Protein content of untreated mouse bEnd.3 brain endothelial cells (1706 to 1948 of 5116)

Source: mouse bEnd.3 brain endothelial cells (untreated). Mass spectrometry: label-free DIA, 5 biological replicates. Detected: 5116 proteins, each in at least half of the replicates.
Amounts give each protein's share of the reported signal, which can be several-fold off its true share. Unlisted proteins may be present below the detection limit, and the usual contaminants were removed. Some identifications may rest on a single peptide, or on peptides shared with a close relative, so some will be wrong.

symbol,accession,description,abundance (ppm)
Ptpn1,P35821,Tyrosine-protein phosphatase non-receptor type 1,86
Mrpl23,O35972,Large ribosomal subunit protein uL23m,86
Derl1,Q99J56,Derlin-1,86
Myo1e,E9Q634,Unconventional myosin-Ie,86
Gusb,P12265,Beta-glucuronidase,86
Trip12,G5E870,E3 ubiquitin-protein ligase TRIP12,86
Plin3,Q9DBG5,Perilipin-3,86
Psmb8,P28063,Proteasome subunit beta type-8,86
Rab11fip5,Q8R361,Rab11 family-interacting protein 5,86
Pfdn1,Q9CWM4,Prefoldin subunit 1,86
Rrm1,P07742,Ribonucleoside-diphosphate reductase large subunit,86
Sypl1,O09117,Synaptophysin-like protein 1,86
Mien1,Q9CQ86,Migration and invasion enhancer 1,86
Msto1,Q2YDW2,Protein misato homolog 1,86
Atp2b1,G5E829,Plasma membrane calcium-transporting ATPase 1,86
Pnkp,Q9JLV6,Bifunctional polynucleotide phosphatase/kinase,86
Dhrs1,Q99L04,Dehydrogenase/reductase SDR family member 1,86
Slc44a2,Q8BY89,Choline transporter-like protein 2,85
Arfip1,G5E8V9,Arfaptin-1,85
Dnajc9,Q91WN1,DnaJ homolog subfamily C member 9,85
Nfu1,Q9QZ23,"NFU1 iron-sulfur cluster scaffold homolog, mitochondrial",85
Pspc1,Q8R326,Paraspeckle component 1,85
Cr1l,Q64735,Complement component receptor 1-like protein,85
Ap1g1,P22892,AP-1 complex subunit gamma-1,85
Tgfb1i1,Q62219,Transforming growth factor beta-1-induced transcript 1 protein,85
Uba3,Q8C878,NEDD8-activating enzyme E1 catalytic subunit,85
Gapvd1,Q6PAR5,GTPase-activating protein and VPS9 domain-containing protein 1,85
Chmp2a,Q9DB34,Charged multivesicular body protein 2a,84
Srpk2,O54781,SRSF protein kinase 2,84
Cryz,P47199,Quinone oxidoreductase,84
Armc8,Q9DBR3,Armadillo repeat-containing protein 8,84
Fah,P35505,Fumarylacetoacetase,84
Cdc42ep1,Q91W92,Cdc42 effector protein 1,84
Psmg1,Q9JK23,Proteasome assembly chaperone 1,84
Dnaja3,Q99M87,"DnaJ homolog subfamily A member 3, mitochondrial",84
Rbx1,P62878,E3 ubiquitin-protein ligase RBX1,84
Scyl1,Q9EQC5,N-terminal kinase-like protein,84
Tmem120a,Q8C1E7,Transmembrane protein 120A,84
Sumo1,P63166,Small ubiquitin-related modifier 1,84
Pcca,Q91ZA3,"Propionyl-CoA carboxylase alpha chain, mitochondrial",84
Arglu1,Q3UL36,Arginine and glutamate-rich protein 1,83
Rin1,Q921Q7,Ras and Rab interactor 1,83
Nisch,Q80TM9,Nischarin,83
Drap1,Q9D6N5,Dr1-associated corepressor,83
Nif3l1,Q9EQ80,NIF3-like protein 1,83
Ktn1,Q61595,Kinectin,83
Kpna3,O35344,Importin subunit alpha-4,83
Eif1b,Q9CXU9,Eukaryotic translation initiation factor 1b,83
Ubqln2,Q9QZM0,Ubiquilin-2,83
Stat2,Q9WVL2,Signal transducer and activator of transcription 2,83
Cdc5l,Q6A068,Cell division cycle 5-like protein,83
Dcaf7,P61963,DDB1- and CUL4-associated factor 7,83
Myo18a,Q9JMH9,Unconventional myosin-XVIIIa,83
Uqcrq,Q9CQ69,Cytochrome b-c1 complex subunit 8,83
Ndufb9,Q9CQJ8,NADH dehydrogenase [ubiquinone] 1 beta subcomplex subunit 9,82
Abcd3,P55096,ATP-binding cassette sub-family D member 3,82
Creld2,Q9CYA0,Protein disulfide isomerase Creld2,82
RtcA,Q9D7H3,RNA 3'-terminal phosphate cyclase,82
Rpia,P47968,Ribose-5-phosphate isomerase,82
Ncln,Q8VCM8,BOS complex subunit NCLN,82
Snx6,Q6P8X1,Sorting nexin-6,82
Eif5b,Q05D44,Eukaryotic translation initiation factor 5B,82
Mmut,P16332,"Methylmalonyl-CoA mutase, mitochondrial",82
Vwf,Q8CIZ8,von Willebrand factor,82
Nans,Q99J77,N-acetylneuraminate-9-phosphate synthase,82
Stom,P54116,Stomatin,82
Igfbp3,P47878,Insulin-like growth factor-binding protein 3,82
Ripor1,Q68FE6,Rho family-interacting cell polarization regulator 1,82
Sumf2,Q8BPG6,Inactive C-alpha-formylglycine-generating enzyme 2,81
Angel2,Q8K1C0,Protein angel homolog 2,81
Fam114a2,Q8VE88,Protein FAM114A2,81
Hnrnph2,P70333,Heterogeneous nuclear ribonucleoprotein H2,81
Dtd2,Q8BHA3,D-aminoacyl-tRNA deacylase 2,81
Abcg2,Q7TMS5,Broad substrate specificity ATP-binding cassette transporter ABCG2,81
Tmem160,Q9D938,Transmembrane protein 160,81
Larp4,Q8BWW4,La-related protein 4,81
Triobp,Q99KW3,TRIO and F-actin-binding protein,81
Sik3,Q6P4S6,Serine/threonine-protein kinase SIK3,81
Ppp6r3,Q922D4,Serine/threonine-protein phosphatase 6 regulatory subunit 3,81
Ada,P03958,Adenosine deaminase,81
Ctbp1,O88712,C-terminal-binding protein 1,81
Dnajc7,Q9QYI3,DnaJ homolog subfamily C member 7,81
Cdk17,Q8K0D0,Cyclin-dependent kinase 17,81
Ltc4s,Q60860,Leukotriene C4 synthase,81
Ap3m1,Q9JKC8,AP-3 complex subunit mu-1,81
Mrpl3,Q99N95,Large ribosomal subunit protein uL3m,81
Sf3a3,Q9D554,Splicing factor 3A subunit 3,81
Emc2,Q9CRD2,ER membrane protein complex subunit 2,81
Atp6v1c1,Q9Z1G3,V-type proton ATPase subunit C 1,81
Acsl4,Q9QUJ7,Long-chain-fatty-acid--CoA ligase 4,81
Rps6ka1,P18653,Ribosomal protein S6 kinase alpha-1,81
Mrpl11,Q9CQF0,Large ribosomal subunit protein uL11m,80
Sting1,Q3TBT3,Stimulator of interferon genes protein,80
Gnpda2,Q9CRC9,Glucosamine-6-phosphate deaminase 2,80
Hgs,Q99LI8,Hepatocyte growth factor-regulated tyrosine kinase substrate,80
Tia1,P52912,Cytotoxic granule associated RNA binding protein TIA1,80
Rheb,Q921J2,GTP-binding protein Rheb,80
Gss,P51855,Glutathione synthetase,80
Ncstn,P57716,Nicastrin,80
Gabpa,Q00422,GA-binding protein alpha chain,80
Armc9,Q9D2I5,LisH domain-containing protein ARMC9,80
Pdxk,Q8K183,Pyridoxal kinase,80
Aldh3a2,P47740,Aldehyde dehydrogenase family 3 member A2,80
Ube2z,Q3UE37,Ubiquitin-conjugating enzyme E2 Z,80
Reep5,Q60870,Receptor expression-enhancing protein 5,80
Nup98,Q6PFD9,Nuclear pore complex protein Nup98-Nup96,80
Homer3,Q99JP6,Homer protein homolog 3,80
Czib,Q8BHG2,CXXC motif containing zinc binding protein,80
Rbm12,Q8R4X3,RNA-binding protein 12,80
Raver1,Q9CW46,Ribonucleoprotein PTB-binding 1,80
Fuca1,Q99LJ1,Tissue alpha-L-fucosidase,80
Papss1,Q60967,Bifunctional 3'-phosphoadenosine 5'-phosphosulfate synthase 1,80
Luc7l3,Q5SUF2,Luc7-like protein 3,79
Clint1,Q99KN9,Clathrin interactor 1,79
Poldip2,Q91VA6,Polymerase delta-interacting protein 2,79
Nipsnap1,O55125,Protein NipSnap homolog 1,79
Rhog,P84096,Rho-related GTP-binding protein RhoG,79
Ftl1,P29391,Ferritin light chain 1,79
Nle1,Q8VEJ4,Notchless protein homolog 1,79
Mmrn2,A6H6E2,Multimerin-2,79
Ogfr,Q99PG2,Opioid growth factor receptor,79
Tsg101,Q61187,Tumor susceptibility gene 101 protein,79
Nfkb2,Q9WTK5,Nuclear factor NF-kappa-B p100 subunit,78
Vkorc1,Q9CRC0,Vitamin K epoxide reductase complex subunit 1,78
Adam15,O88839,Disintegrin and metalloproteinase domain-containing protein 15,78
Cdc16,Q8R349,Cell division cycle protein 16 homolog,78
Aldh1a7,O35945,"Aldehyde dehydrogenase, cytosolic 1",78
Itsn2,Q9Z0R6,Intersectin-2,78
Ap3s2,Q8BSZ2,AP-3 complex subunit sigma-2,78
Slc2a1,P17809,"Solute carrier family 2, facilitated glucose transporter member 1",78
Strip1,Q8C079,Striatin-interacting protein 1,78
Pnpla6,Q3TRM4,Patatin-like phospholipase domain-containing protein 6,78
Abi1,Q8CBW3,Abl interactor 1,78
Fam76b,Q80XP8,Protein FAM76B,78
Uqcr10,Q8R1I1,Cytochrome b-c1 complex subunit 9,78
Ppt2,O35448,Lysosomal thioesterase PPT2,78
Rps6ka4,Q9Z2B9,Ribosomal protein S6 kinase alpha-4,78
Hsd17b11,Q9EQ06,Estradiol 17-beta-dehydrogenase 11,78
Agpat1,O35083,1-acyl-sn-glycerol-3-phosphate acyltransferase alpha,78
Apbb2,Q9DBR4,Amyloid beta precursor protein binding family B member 2,78
Bag3,Q9JLV1,BAG family molecular chaperone regulator 3,78
Babam2,Q8K3W0,BRISC and BRCA1-A complex member 2,77
Dnajc2,P54103,DnaJ homolog subfamily C member 2,77
Dpy30,Q99LT0,Protein dpy-30 homolog,77
Dnajb4,Q9D832,DnaJ homolog subfamily B member 4,77
Prps2,Q9CS42,Ribose-phosphate pyrophosphokinase 2,77
Fam98a,Q3TJZ6,Protein FAM98A,77
Lnpep,Q8C129,Leucyl-cystinyl aminopeptidase,77
Tsc22d4,Q9EQN3,TSC22 domain family protein 4,77
Fhod1,Q6P9Q4,FH1/FH2 domain-containing protein 1,77
Wdr77,Q99J09,Methylosome protein WDR77,77
Erg,P81270,Transcriptional regulator ERG,77
Rbbp7,Q60973,Histone-binding protein RBBP7,77
H60b,B1B212,Histocompatibility antigen 60b,77
Lrrc40,Q9CRC8,Leucine-rich repeat-containing protein 40,77
Rabggta,Q9JHK4,Geranylgeranyl transferase type-2 subunit alpha,77
Cuta,Q9CQ89,Protein CutA,76
Tcerg1,Q8CGF7,Transcription elongation regulator 1,76
Urod,P70697,Uroporphyrinogen decarboxylase,76
Acap2,Q6ZQK5,"Arf-GAP with coiled-coil, ANK repeat and PH domain-containing protein 2",76
Nudt14,Q9D142,Uridine diphosphate glucose pyrophosphatase NUDT14,76
Slc25a20,Q9Z2Z6,Mitochondrial carnitine/acylcarnitine carrier protein,76
Enpp4,Q8BTJ4,Bis(5'-adenosyl)-triphosphatase enpp4,76
Xpot,Q9CRT8,Exportin-T,76
Pgpep1,Q9ESW8,Pyroglutamyl-peptidase 1,76
Smc2,Q8CG48,Structural maintenance of chromosomes protein 2,76
Usp4,P35123,Ubiquitin carboxyl-terminal hydrolase 4,76
Mms19,Q9D071,MMS19 nucleotide excision repair protein homolog,76
Ptpn11,P35235,Tyrosine-protein phosphatase non-receptor type 11,76
Smc3,Q9CW03,Structural maintenance of chromosomes protein 3,76
Acadsb,Q9DBL1,"Short/branched chain specific acyl-CoA dehydrogenase, mitochondrial",75
Pxdn,Q3UQ28,Peroxidasin homolog,75
Ndufs2,Q91WD5,"NADH dehydrogenase [ubiquinone] iron-sulfur protein 2, mitochondrial",75
Coa7,Q921H9,Cytochrome c oxidase assembly factor 7,75
Bcr,Q6PAJ1,Breakpoint cluster region protein,75
Syngr2,O55101,Synaptogyrin-2,75
Hacd3,Q8K2C9,Very-long-chain (3R)-3-hydroxyacyl-CoA dehydratase 3,75
Nhlrc2,Q8BZW8,NHL repeat-containing protein 2,75
Nup93,Q8BJ71,Nuclear pore complex protein Nup93,75
Ccar2,Q8VDP4,Cell cycle and apoptosis regulator protein 2,75
Guk1,Q64520,Guanylate kinase,75
Aarsd1,Q3THG9,Alanyl-tRNA editing protein Aarsd1,75
Ptcd3,Q14C51,Small ribosomal subunit protein mS39,75
Prpf31,Q8CCF0,U4/U6 small nuclear ribonucleoprotein Prp31,74
Sec62,Q8BU14,Translocation protein SEC62,74
Ppp1r12a,Q9DBR7,Protein phosphatase 1 regulatory subunit 12A,74
Gtf2f1,Q3THK3,General transcription factor IIF subunit 1,74
Lamtor1,Q9CQ22,Ragulator complex protein LAMTOR1,74
Rae1,Q8C570,mRNA export factor,74
Ppp1r14b,Q62084,Protein phosphatase 1 regulatory subunit 14B,74
Tbcd,Q8BYA0,Tubulin-specific chaperone D,74
Pacs1,Q8K212,Phosphofurin acidic cluster sorting protein 1,74
Osbpl9,A2A8Z1,Oxysterol-binding protein-related protein 9,74
Ephb4,P54761,Ephrin type-B receptor 4,74
Numa1,E9Q7G0,Nuclear mitotic apparatus protein 1,74
Mad2l1,Q9Z1B5,Mitotic spindle assembly checkpoint protein MAD2A,74
Ppp1r10,Q80W00,Serine/threonine-protein phosphatase 1 regulatory subunit 10,74
Ccar1,Q8CH18,Cell division cycle and apoptosis regulator protein 1,74
Ndufa10,Q99LC3,"NADH dehydrogenase [ubiquinone] 1 alpha subcomplex subunit 10, mitochondrial",74
Ptpn23,Q6PB44,Tyrosine-protein phosphatase non-receptor type 23,74
Clns1a,Q61189,Methylosome subunit pICln,74
Fam177a1,Q8BR63,Protein FAM177A1,74
Setd3,Q91WC0,Actin-histidine N-methyltransferase,74
Nub1,P54729,NEDD8 ultimate buster 1,74
Prpf4,Q9DAW6,U4/U6 small nuclear ribonucleoprotein Prp4,73
Mtmr2,Q9Z2D1,"Phosphatidylinositol-3,5-bisphosphate 3-phosphatase MTMR2",73
Man2c1,Q91W89,Alpha-mannosidase 2C1,73
Clpp,O88696,"ATP-dependent Clp protease proteolytic subunit, mitochondrial",73
Amdhd2,Q8JZV7,N-acetylglucosamine-6-phosphate deacetylase,73
Slc25a10,Q9QZD8,Mitochondrial dicarboxylate carrier,73
Hypk,Q9CR41,Huntingtin-interacting protein K,73
Dcakd,Q8BHC4,Dephospho-CoA kinase domain-containing protein,73
Ralb,Q9JIW9,Ras-related protein Ral-B,73
Minpp1,Q9Z2L6,Multiple inositol polyphosphate phosphatase 1,73
Grb10,Q60760,Growth factor receptor-bound protein 10,73
Cmc1,Q9CPZ8,COX assembly mitochondrial protein homolog,73
Slc12a7,Q9WVL3,Solute carrier family 12 member 7,73
Scyl2,Q8CFE4,SCY1-like protein 2,73
Thtpa,Q8JZL3,Thiamine-triphosphatase,73
Arih1,Q9Z1K5,E3 ubiquitin-protein ligase ARIH1,73
Stk24,Q99KH8,Serine/threonine-protein kinase 24,73
Dkc1,Q9ESX5,H/ACA ribonucleoprotein complex subunit DKC1,73
Emc4,Q9CZX9,ER membrane protein complex subunit 4,73
Mtch1,Q791T5,Mitochondrial carrier homolog 1,73
Fmr1,P35922,Fragile X messenger ribonucleoprotein 1,73
Zfpl1,Q9DB43,Zinc finger protein-like 1,73
Emc3,Q99KI3,ER membrane protein complex subunit 3,73
Fip1l1,Q9D824,Pre-mRNA 3'-end-processing factor FIP1,72
Lrrc57,Q9D1G5,Leucine-rich repeat-containing protein 57,72
Ahcyl2,Q68FL4,Putative adenosylhomocysteinase 3,72
Chmp3,Q9CQ10,Charged multivesicular body protein 3,72
Gsk3b,Q9WV60,Glycogen synthase kinase-3 beta,72
Glb1,P23780,Beta-galactosidase,72
Adgrf5,G5E8Q8,Adhesion G protein-coupled receptor F5,72
Gbp3,Q61107,Guanylate-binding protein 3,72
Ndufc2,Q9CQ54,NADH dehydrogenase [ubiquinone] 1 subunit C2,72
Timm9,Q9WV98,Mitochondrial import inner membrane translocase subunit Tim9,72
Eif1a,Q60872,Eukaryotic translation initiation factor 1A,72
Tbc1d9b,Q5SVR0,TBC1 domain family member 9B,72
Wasl,Q91YD9,Actin nucleation-promoting factor WASL,72
Atp6v1d,P57746,V-type proton ATPase subunit D,71
Mavs,Q8VCF0,Mitochondrial antiviral-signaling protein,71
Brd3,Q8K2F0,Bromodomain-containing protein 3,71